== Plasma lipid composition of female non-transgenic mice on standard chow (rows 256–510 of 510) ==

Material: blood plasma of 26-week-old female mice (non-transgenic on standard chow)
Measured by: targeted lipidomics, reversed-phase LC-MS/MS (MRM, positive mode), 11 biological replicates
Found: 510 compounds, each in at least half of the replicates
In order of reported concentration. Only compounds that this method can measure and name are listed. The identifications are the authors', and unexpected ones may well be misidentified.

LPI 18:0
PC 18:0_22:4
PC 38:4
PC 33:0
PE P-18:1/18:2
PC P-18:0/20:4
PI 18:0_22:5
DG 16:0_22:5
PC P-16:0/16:0
SM 39:1;O2
SM 43:1;O2
PC 42:10
PC P-36:3
LPC O-18:0
PE P-20:0/20:4
CAR 16:0
PE 18:0_18:1
PC O-18:0/18:1
PI 18:0_22:4
LPC 15-MHDA
PC O-18:1/18:1
SM 40:4;O2
PC P-18:1/22:6
PC O-16:0/20:3
PC 14:0_20:4
LPE P-18:0
CE 20:1
PE 18:1_18:1
PC 15:0_22:6
PC 42:6
TG O-52:0
DG 14:0_16:0
PC 42:8
SM 37:1;O2
PE P-16:0/18:1
PC 40:7
PC 18:2_20:5
LPC 24:0
TG O-54:2
PC 14:0_22:6
PC P-42:5
PE P-18:0/18:1
PS 38:4
PE O-38:5
DG 14:0_18:2
PC 39:5
TG O-50:1
PC 42:7
PC O-36:5
PE P-16:0/22:5
TG O-52:2
LPC 22:4
SM 19:1;O2/24:1
PC O-40:5
LPC O-20:0
LPE P-16:0
PE 16:0_20:3
PE 18:0_20:3
PE P-18:1/18:1
PC 20:0_20:4
HexCer 18:1;O2/20:0
PS 40:6
SM 41:0;O2
LPC 19:1
PE P-18:0/20:5
PE O-18:0/22:5
PE P-20:0/18:2
PC P-16:0/20:5
PE P-18:0/22:5
Cer 18:1;O2/16:0
PE P-20:0/18:1
LPC P-16:0
PC P-18:0/18:2
PI 18:0_20:2
PC P-18:0/22:5
Cer 18:0;O2/24:1
PE O-16:0/20:4
PE P-17:0/22:6
LPC 22:1
Cer 18:0;O2/24:0
PS 36:1
PI 17:0_18:2
PE O-34:1
Cer 18:0;O2/22:0
PC 42:9
PE P-16:0/22:4
PC O-32:1
CE 20:0
SM 18:2;O2/18:1
DE 16:0
PI 34:0
PE P-16:0/20:5
PC P-16:0/16:1
PS 38:3
PC 28:0
Cer 18:0;O2/16:0
PE O-16:0/18:2
PE 18:0_22:5
SM 18:0;O2/22:0
SM 44:2;O2
PE P-18:1/22:5
PE P-20:1/22:6
LPI 18:2
PE O-18:1/22:6
PC 34:2;O
SM 37:2;O2
PS 40:5
PC 42:5
PE P-18:0/22:4
PC 42:2
PC O-32:2
LPC P-18:0
TG O-54:3
PC P-18:1/18:1
PE 16:0_20:5
PC P-35:2
PC 36:6
PE 16:0_16:1
PI 16:0_16:1
PC P-20:0/20:4
LPC O-22:0
PG 36:2
Cer 18:2;O2/24:1
TG O-50:2
PC P-17:0/20:4
PE O-18:1/18:2
PG 34:1
PS 36:2
PE 16:0_18:3
PIP 38:4
PE P-20:1/20:4
PE 17:0_20:4
PC 31:1
PC O-36:0
CAR 18:0
Cer 18:0;O2/18:0
PE 16:1_20:4
PE 17:0_18:2
PC O-42:4
SM 43:2;O2
GM3 18:1;O2/16:0
LPC O-22:1
Cer 18:2;O2/24:0
Cer 17:1;O2/24:1
PE P-17:0/20:4
PI 16:0_16:0
PS 38:5
PC O-34:4
PE O-16:0/20:3
CE 24:0
LPC O-24:1
Cer 18:1;O2/20:0
Cer 18:1;O2/18:0
PI 20:0_20:4
PC O-16:0/18:0
PC 44:12
PE 16:0_16:0
PE P-18:0/18:3
Sphingosine
SM 18:2;O2/17:0
Cer 17:1;O2/24:0
HexCer 18:2;O2/22:0
TG O-54:4
Hex2Cer 18:1;O2/24:1
PE O-16:0/22:4
PC P-16:0/18:3
SM 44:1;O2
PC 42:3
PI 17:0_18:1
PC P-15:0/20:4
SM 44:3;O2
LPE P-18:1
SM 18:2;O2/14:0
CE 22:1
PC 42:4
PE P-16:0/18:3
PC 36:4;O
Ubiquinone
PE 16:1_18:2
PA 34:1
PE P-16:0/20:3
PE 18:0_22:4
CE 22:0
Cer 18:1;O/24:1
CE 24:1
PC 44:4
Cer 18:2;O2/22:0
PC P-44:5
Hex3Cer 18:1;O2/18:0
PC O-42:7
Cer 17:1;O2/23:0
PC 34:5
PC P-16:0/14:0
PE 17:0_22:6
Cer 18:2;O2/23:0
Cer 18:0;O/24:1
GM3 18:1;O2/18:0
Hex3Cer 18:1;O2/24:1
CAR 18:1;OH
PE P-18:1/22:4
PA 36:2
Cer 17:1;O2/22:0
SM 17:1;O2/14:0
PC 35:5
Hex3Cer 18:1;O2/16:0
SM 16:1;O2/19:0
PE 17:0_18:1
PC O-42:6
PC O-42:5
PE P-18:0/20:3
Cer 18:0;O/22:0
Cer 18:1;O/24:0
PE O-36:5
SM 18:0;O2/14:0
PI 39:6
PC 44:5
Cer 18:1;O2/26:0
Cer 18:0;O/24:0
GM3 18:2;O2/24:1
PG 36:1
PC O-44:6
GM3 18:1;O2/24:1
LPC P-18:1
PE P-18:1/20:5
LPC 20:4;O
PE 15-MHDA_22:6
SM 34:3;O2
GM3 18:1;O2/20:0
GM3 18:1;O2/22:0
Cer 16:1;O2/24:0
Hex3Cer 18:1;O2/24:0
Cer 18:1;O/22:0
PA 36:3
Cer 19:1;O2/24:0
PA 36:4
Cer 18:1;O2/21:0
PE 15-MHDA_18:2
LPC 22:6;O
CAR 18:0;OH
Cer 17:1;O2/16:0
PA 36:1
LPC 26:0
Hex3Cer 18:1;O2/22:0
PE 20:0_20:4
Cer 18:0;O/20:0
PC O-46:8
Cer 20:1;O2/24:0
Cer 20:1;O2/26:0
PA 40:6
Cer 18:1;O/20:0
Cer 20:1;O2/22:0
CAR 24:0
CAR 24:1;OH
CAR 24:1
CAR 24:0;OH